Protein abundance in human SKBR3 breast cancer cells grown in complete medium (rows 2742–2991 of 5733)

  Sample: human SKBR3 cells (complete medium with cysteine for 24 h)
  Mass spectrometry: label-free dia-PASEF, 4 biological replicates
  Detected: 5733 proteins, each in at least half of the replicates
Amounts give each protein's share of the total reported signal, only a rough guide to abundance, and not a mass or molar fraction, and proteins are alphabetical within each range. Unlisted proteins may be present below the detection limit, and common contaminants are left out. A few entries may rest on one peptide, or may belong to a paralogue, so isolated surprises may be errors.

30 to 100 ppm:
symbol	protein id	description
ABT1	Q9ULW3	Activator of basal transcription 1
ADAM10	O14672	Disintegrin and metalloproteinase domain-containing protein 10
ADAM15	Q13444	Disintegrin and metalloproteinase domain-containing protein 15
ADISSP	Q9GZN8	Adipose-secreted signaling protein
AFG2A	Q8NB90	ATPase family gene 2 protein homolog A
AGRN	O00468	Agrin
AHCYL2	Q96HN2	Adenosylhomocysteinase 3
ALDH18A1	P54886	Delta-1-pyrroline-5-carboxylate synthase
ANXA1	P04083	Annexin A1
AP3B1	O00203	AP-3 complex subunit beta-1
ARHGEF1	Q92888	Rho guanine nucleotide exchange factor 1
ARHGEF26	Q96DR7	Rho guanine nucleotide exchange factor 26
ARID4A	P29374	AT-rich interactive domain-containing protein 4A
ATF7	P17544	Cyclic AMP-dependent transcription factor ATF-7
ATP6V1B1	P15313	V-type proton ATPase subunit B, kidney isoform
ATP6V1C1	P21283	V-type proton ATPase subunit C 1
ATPAF1	Q5TC12	ATP synthase mitochondrial F1 complex assembly factor 1
AURKAIP1	Q9NWT8	Small ribosomal subunit protein mS38
BICD2	Q8TD16	Protein bicaudal D homolog 2
BMP2K	Q9NSY1	BMP-2-inducible protein kinase
BNIP1	Q12981	Vesicle transport protein SEC20
BRD2	P25440	Bromodomain-containing protein 2
BUB1B	O60566	Mitotic checkpoint serine/threonine-protein kinase BUB1 beta
BUB3	O43684	Mitotic checkpoint protein BUB3
C19orf25	Q9UFG5	UPF0449 protein C19orf25
C1orf174	Q8IYL3	UPF0688 protein C1orf174
C1orf50	Q9BV19	Uncharacterized protein C1orf50
C5orf22	Q49AR2	UPF0489 protein C5orf22
CASP7	P55210	Caspase-7
CCDC25	Q86WR0	Coiled-coil domain-containing protein 25
CCDC32	Q9BV29	Coiled-coil domain-containing protein 32
CD81	P60033	CD81 antigen
CD82	P27701	CD82 antigen
CDC42BPB	Q9Y5S2	Serine/threonine-protein kinase MRCK beta
CDC42EP1	Q00587	Cdc42 effector protein 1
CDCA5	Q96FF9	Sororin
CDK13	Q14004	Cyclin-dependent kinase 13
CENPS	Q8N2Z9	Centromere protein S
CEP85	Q6P2H3	Centrosomal protein of 85 kDa
CGN	Q9P2M7	Cingulin
CHAF1A	Q13111	Chromatin assembly factor 1 subunit A
CHD8	Q9HCK8	Chromodomain-helicase-DNA-binding protein 8
CHRAC1	Q9NRG0	Chromatin accessibility complex protein 1
CIC	Q96RK0	Protein capicua homolog
CIZ1	Q9ULV3	Cip1-interacting zinc finger protein
COMMD3	Q9UBI1	COMM domain-containing protein 3
COMMD8	Q9NX08	COMM domain-containing protein 8
COPS3	Q9UNS2	COP9 signalosome complex subunit 3
COPS6	Q7L5N1	COP9 signalosome complex subunit 6
COPS7B	Q9H9Q2	COP9 signalosome complex subunit 7b
CPT2	P23786	Carnitine O-palmitoyltransferase 2, mitochondrial
CREG1	O75629	Protein CREG1
CSK	P41240	Tyrosine-protein kinase CSK
CSNK2A1	P68400	Casein kinase II subunit alpha
CTSL	P07711	Procathepsin L
CUL1	Q13616	Cullin-1
CUSTOS	Q96C57	Protein CUSTOS
CXXC5	Q7LFL8	CXXC-type zinc finger protein 5
CYB5B	O43169	Cytochrome b5 type B
DCTN3	O75935	Dynactin subunit 3
DDA1	Q9BW61	DET1- and DDB1-associated protein 1
DDX20	Q9UHI6	Probable ATP-dependent RNA helicase DDX20
DDX24	Q9GZR7	ATP-dependent RNA helicase DDX24
DDX49	Q9Y6V7	Probable ATP-dependent RNA helicase DDX49
DIAPH3	Q9NSV4	Protein diaphanous homolog 3
DNAJC6	O75061	Auxilin
DNPEP	Q9ULA0	Aspartyl aminopeptidase
DUS1L	Q6P1R4	tRNA-dihydrouridine(16/17) synthase [NAD(P)(+)]-like
ECT2	Q9H8V3	Protein ECT2
EFTUD2	Q15029	116 kDa U5 small nuclear ribonucleoprotein component
EHD4	Q9H223	EH domain-containing protein 4
EIF3E	P60228	Eukaryotic translation initiation factor 3 subunit E
EMC1	Q8N766	ER membrane protein complex subunit 1
EML2	O95834	Echinoderm microtubule-associated protein-like 2
ERCC6	Q03468	DNA excision repair protein ERCC-6
ERCC6L	Q2NKX8	DNA excision repair protein ERCC-6-like
ERLEC1	Q96DZ1	Endoplasmic reticulum lectin 1
ERO1A	Q96HE7	ERO1-like protein alpha
EXOSC9	Q06265	Exosome complex component RRP45
FADD	Q13158	FAS-associated death domain protein
FAM120C	Q9NX05	Constitutive coactivator of PPAR-gamma-like protein 2
FKBP14	Q9NWM8	Peptidyl-prolyl cis-trans isomerase FKBP14
FOSL2	P15408	Fos-related antigen 2
FOXJ3	Q9UPW0	Forkhead box protein J3
FXR2	P51116	RNA-binding protein FXR2
FXYD3	Q14802	FXYD domain-containing ion transport regulator 3
GALE	Q14376	UDP-glucose 4-epimerase
GALM	Q96C23	Galactose mutarotase
GCN1	Q92616	Stalled ribosome sensor GCN1
GLB1	P16278	Beta-galactosidase
GNAI2	P04899	Guanine nucleotide-binding protein G(i) subunit alpha-2
GNAI3	P08754	Guanine nucleotide-binding protein G(i) subunit alpha-3
GNG12	Q9UBI6	Guanine nucleotide-binding protein G(I)/G(S)/G(O) subunit gamma-12
GOLPH3	Q9H4A6	Golgi phosphoprotein 3
GSTZ1	O43708	Maleylacetoacetate isomerase
GTF3C2	Q8WUA4	General transcription factor 3C polypeptide 2
HEXA	P06865	Beta-hexosaminidase subunit alpha
HMGCS1	Q01581	Hydroxymethylglutaryl-CoA synthase, cytoplasmic
HOOK2	Q96ED9	Protein Hook homolog 2
HSCB	Q8IWL3	Iron-sulfur cluster co-chaperone protein HscB
HSPA14	Q0VDF9	Heat shock 70 kDa protein 14
IFT22	Q9H7X7	Intraflagellar transport protein 22 homolog
IVD	P26440	Isovaleryl-CoA dehydrogenase, mitochondrial
KAT8	Q9H7Z6	Histone acetyltransferase KAT8
KIF21A	Q7Z4S6	Kinesin-like protein KIF21A
KIF23	Q02241	Kinesin-like protein KIF23
LARP7	Q4G0J3	La-related protein 7
LIG3	P49916	DNA ligase 3
LIN52	Q52LA3	Protein lin-52 homolog
LSG1	Q9H089	Large subunit GTPase 1 homolog
LYAR	Q9NX58	Cell growth-regulating nucleolar protein
MACF1	Q9UPN3	Microtubule-actin cross-linking factor 1, isoforms 1/2/3/4/5
MAK16	Q9BXY0	Protein MAK16 homolog
MAP2K4	P45985	Dual specificity mitogen-activated protein kinase kinase 4
ME1	P48163	NADP-dependent malic enzyme
MEAF6	Q9HAF1	Chromatin modification-related protein MEAF6
MLF2	Q15773	Myeloid leukemia factor 2
MMUT	P22033	Methylmalonyl-CoA mutase, mitochondrial
MRPL4	Q9BYD3	Large ribosomal subunit protein uL4m
MRPS15	P82914	Small ribosomal subunit protein uS15m
MRPS34	P82930	Small ribosomal subunit protein mS34
MT-CO2	P00403	Cytochrome c oxidase subunit 2
MTAP	Q13126	S-methyl-5'-thioadenosine phosphorylase
MTFR1	Q15390	Mitochondrial fission regulator 1
MVP	Q14764	Major vault protein
MYO1E	Q12965	Unconventional myosin-Ie
MYO5B	Q9ULV0	Unconventional myosin-Vb
NDUFS2	O75306	NADH dehydrogenase [ubiquinone] iron-sulfur protein 2, mitochondrial
NOB1	Q9ULX3	RNA-binding protein NOB1
NOL6	Q9H6R4	Nucleolar protein 6
NPTN	Q9Y639	Neuroplastin
NUP133	Q8WUM0	Nuclear pore complex protein Nup133
NUP210	Q8TEM1	Nuclear pore membrane glycoprotein 210
NUP35	Q8NFH5	Nucleoporin NUP35
NUP88	Q99567	Nuclear pore complex protein Nup88
NUSAP1	Q9BXS6	Nucleolar and spindle-associated protein 1
PACS1	Q6VY07	Phosphofurin acidic cluster sorting protein 1
PARVA	Q9NVD7	Alpha-parvin
PDS5B	Q9NTI5	Sister chromatid cohesion protein PDS5 homolog B
PHC3	Q8NDX5	Polyhomeotic-like protein 3
PIR	O00625	Pirin
PITHD1	Q9GZP4	PITH domain-containing protein 1
PLA2G12A	Q9BZM1	Group XIIA secretory phospholipase A2
PLS1	Q14651	Plastin-1
PNPT1	Q8TCS8	Polyribonucleotide nucleotidyltransferase 1, mitochondrial
POLR2B	P30876	DNA-directed RNA polymerase II subunit RPB2
POLR3K	Q9Y2Y1	DNA-directed RNA polymerase III subunit RPC10
PPIG	Q13427	Peptidyl-prolyl cis-trans isomerase G
PPIP5K2	O43314	Inositol hexakisphosphate and diphosphoinositol-pentakisphosphate kinase 2
PPP1CC	P36873	Serine/threonine-protein phosphatase PP1-gamma catalytic subunit
PPP6R1	Q9UPN7	Serine/threonine-protein phosphatase 6 regulatory subunit 1
PRKAA1	Q13131	5'-AMP-activated protein kinase catalytic subunit alpha-1
PRXL2B	Q8TBF2	Prostamide/prostaglandin F synthase
PSMD8	P48556	26S proteasome non-ATPase regulatory subunit 8
PTBP3	O95758	Polypyrimidine tract-binding protein 3
PTPRF	P10586	Receptor-type tyrosine-protein phosphatase F
PUDP	Q08623	Pseudouridine-5'-phosphatase
PUM2	Q8TB72	Pumilio homolog 2
PXN	P49023	Paxillin
PYCR3	Q53H96	Pyrroline-5-carboxylate reductase 3
PYGO2	Q9BRQ0	Pygopus homolog 2
QPRT	Q15274	Nicotinate-nucleotide pyrophosphorylase [carboxylating]
QSOX2	Q6ZRP7	Sulfhydryl oxidase 2
RAB3GAP1	Q15042	Rab3 GTPase-activating protein catalytic subunit
RAB9A	P51151	Ras-related protein Rab-9A
RAD18	Q9NS91	E3 ubiquitin-protein ligase RAD18
RALGAPA1	Q6GYQ0	Ral GTPase-activating protein subunit alpha-1
RAP1B	P61224	Ras-related protein Rap-1b
RBM22	Q9NW64	Pre-mRNA-splicing factor RBM22
REEP4	Q9H6H4	Receptor expression-enhancing protein 4
RFX1	P22670	MHC class II regulatory factor RFX1
RHEB	Q15382	GTP-binding protein Rheb
RIMOC1	A6NDU8	RAB7A-interacting MON1-CCZ1 complex subunit 1
RIOK2	Q9BVS4	Serine/threonine-protein kinase RIO2
RIOK3	O14730	Serine/threonine-protein kinase RIO3
RNF169	Q8NCN4	E3 ubiquitin-protein ligase RNF169
RPL7L1	Q6DKI1	Ribosomal protein uL30-like
RPS6KA5	O75582	Ribosomal protein S6 kinase alpha-5
RRP36	Q96EU6	Ribosomal RNA processing protein 36 homolog
RSRC2	Q7L4I2	Arginine/serine-rich coiled-coil protein 2
SAMD12	Q8N8I0	Sterile alpha motif domain-containing protein 12
SAMM50	Q9Y512	Sorting and assembly machinery component 50 homolog
SCAF8	Q9UPN6	SR-related and CTD-associated factor 8
SCAMP4	Q969E2	Secretory carrier-associated membrane protein 4
SEC24D	O94855	Protein transport protein Sec24D
SEL1L	Q9UBV2	Protein sel-1 homolog 1
SELENOO	Q9BVL4	Protein adenylyltransferase SelO, mitochondrial
SLC12A2	P55011	Solute carrier family 12 member 2
SMN1	Q16637	Survival motor neuron protein
SOS1	Q07889	Son of sevenless homolog 1
SPAG5	Q96R06	Sperm-associated antigen 5
SRP19	P09132	Signal recognition particle 19 kDa protein
SSR4	P51571	Translocon-associated protein subunit delta
STBD1	O95210	Starch-binding domain-containing protein 1
STK10	O94804	Serine/threonine-protein kinase 10
STRN3	Q13033	Striatin-3
STX4	Q12846	Syntaxin-4
STXBP1	P61764	Syntaxin-binding protein 1
TACC3	Q9Y6A5	Transforming acidic coiled-coil-containing protein 3
TADA3	O75528	Transcriptional adapter 3
TAF4	O00268	Transcription initiation factor TFIID subunit 4
TANC1	Q9C0D5	Protein TANC1
TANK	Q92844	TRAF family member-associated NF-kappa-B activator
TARBP2	Q15633	RISC-loading complex subunit TARBP2
TASOR	Q9UK61	Protein TASOR
TATDN1	Q6P1N9	Deoxyribonuclease TATDN1
TCF20	Q9UGU0	Transcription factor 20
TENT4B	Q8NDF8	Terminal nucleotidyltransferase 4B
TFAP2A	P05549	Transcription factor AP-2-alpha
TFDP1	Q14186	Transcription factor Dp-1
TIMM10B	Q9Y5J6	Mitochondrial import inner membrane translocase subunit Tim10 B
TIMP2	P16035	Metalloproteinase inhibitor 2
TLE1	Q04724	Transducin-like enhancer protein 1
TM9SF4	Q92544	Transmembrane 9 superfamily member 4
TMEM165	Q9HC07	Putative divalent cation/proton antiporter TMEM165
TMEM184C	Q9NVA4	Transmembrane protein 184C
TMEM209	Q96SK2	Transmembrane protein 209
TMEM263	Q8WUH6	Transmembrane protein 263
TMEM63A	O94886	Mechanosensitive cation channel TMEM63A
TOLLIP	Q9H0E2	Toll-interacting protein
TPMT	P51580	Thiopurine S-methyltransferase
TSPYL1	Q9H0U9	Testis-specific Y-encoded-like protein 1
TSR2	Q969E8	Pre-rRNA-processing protein TSR2 homolog
TUBB2A	Q13885	Tubulin beta-2A chain
UBA3	Q8TBC4	NEDD8-activating enzyme E1 catalytic subunit
UBA5	Q9GZZ9	Ubiquitin-like modifier-activating enzyme 5
UBAP1	Q9NZ09	Ubiquitin-associated protein 1
UBL5	Q9BZL1	Ubiquitin-like protein 5
UBXN4	Q92575	UBX domain-containing protein 4
USP15	Q9Y4E8	Ubiquitin carboxyl-terminal hydrolase 15
USP39	Q53GS9	Ubiquitin carboxyl-terminal hydrolase 39
UTP18	Q9Y5J1	U3 small nucleolar RNA-associated protein 18 homolog
UTRN	P46939	Utrophin
VAT1	Q99536	Synaptic vesicle membrane protein VAT-1 homolog
VIPAS39	Q9H9C1	Spermatogenesis-defective protein 39 homolog
VPS26B	Q4G0F5	Vacuolar protein sorting-associated protein 26B
VPS4A	Q9UN37	Vacuolar protein sorting-associated protein 4A
WASHC3	Q9Y3C0	WASH complex subunit 3
WDPCP	O95876	WD repeat-containing and planar cell polarity effector protein fritz homolog
WDR43	Q15061	WD repeat-containing protein 43
WRNIP1	Q96S55	ATPase WRNIP1
WTAP	Q15007	Pre-mRNA-splicing regulator WTAP
XIAP	P98170	E3 ubiquitin-protein ligase XIAP
XPO7	Q9UIA9	Exportin-7
ZBTB10	Q96DT7	Zinc finger and BTB domain-containing protein 10
ZBTB21	Q9ULJ3	Zinc finger and BTB domain-containing protein 21
ZC3H8	Q8N5P1	Zinc finger CCCH domain-containing protein 8
ZDHHC5	Q9C0B5	Palmitoyltransferase ZDHHC5
ZMPSTE24	O75844	CAAX prenyl protease 1 homolog
ZNF704	Q6ZNC4	Zinc finger protein 704